Title: A0A287HDC7 – WD_REPEATS_REGION domain-containing protein, Hordeum vulgare

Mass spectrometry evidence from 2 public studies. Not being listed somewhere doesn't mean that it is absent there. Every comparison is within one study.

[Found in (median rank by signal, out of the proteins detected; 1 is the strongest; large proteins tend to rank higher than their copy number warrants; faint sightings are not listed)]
  root: #370 of 1900 (1 study)
  root tip: #690 of 3900 (1 study)
  shoot: #500 of 1800 (1 study)

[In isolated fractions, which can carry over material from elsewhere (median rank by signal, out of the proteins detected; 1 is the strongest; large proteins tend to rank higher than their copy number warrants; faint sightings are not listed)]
  root tip, chromosomes: #620 of 3400 (1 study)
  root tip, chromosome-depleted fraction: #920 of 4200 (1 study)